== Caenorhabditis elegans MFS domain-containing protein (C42C1.8) ==

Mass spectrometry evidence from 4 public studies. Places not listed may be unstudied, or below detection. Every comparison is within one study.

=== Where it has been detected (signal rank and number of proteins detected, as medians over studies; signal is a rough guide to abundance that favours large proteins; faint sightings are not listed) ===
• whole organism; #1300 of 2600 (2 studies, 720 to 1800)
• gonad; #1800 of 2700 (1 study)
• young adult; #2800 of 5400 (1 study)

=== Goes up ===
• cisplatin (300 ug/ml, 6 h) vs untreated, in sek-1 mutants, in 1-day-old adult Caenorhabditis elegans sek-1 mutant worms: 1.4× (n=4)